Bacillus subtilis Methyl-accepting chemotaxis protein McpA (mcpA) [P39214]

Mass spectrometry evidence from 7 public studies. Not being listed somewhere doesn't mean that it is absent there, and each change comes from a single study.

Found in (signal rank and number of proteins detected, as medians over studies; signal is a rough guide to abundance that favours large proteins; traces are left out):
- pellicle biofilm	rank 470 of 2500 (1 study)
- cultured cells	rank 600 of 1700 (6 studies, 300 to 730)

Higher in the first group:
- Bacillus subtilis 168 cells grown in LB; transition phase vs late exponential phase, wild type: 1.7× (n=4)

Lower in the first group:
- Bacillus subtilis PY79 cells with clean deletion of rsbRA-rsbS and all other stressosome components; 3% ethanol (60 min) vs untreated, in stressosome deletion strain: 2.1× (n=3)
- Bacillus subtilis PY79 cells with stop codons in rsbRA and rsbS and deletion of other stressosome components; 3% ethanol (60 min) vs untreated, in rsbRA/rsbS stop-codon strain: 2.1× (n=3)
- Bacillus subtilis cultures grown in LB medium at 37 °C; 60 min at 54 °C vs before heat shock, ymcA deletion: 2.5× (n=3)
- Bacillus subtilis cultures grown in LB medium at 37 °C; ymcA deletion vs wild type, 60 min after shift to 54 °C: 3.6× (n=3)
- Bacillus subtilis 168 cells grown in LB; ymcA deletion vs wild type, late exponential phase: quantified only in WT late exp. (n=4)
- pellicle biofilm of Bacillus subtilis NCIB 3610; 20 h vs 8 h of biofilm growth: 3.6× (n=3)
- pellicle biofilm of Bacillus subtilis NCIB 3610; 32 h vs 8 h of biofilm growth: 6.2× (n=3)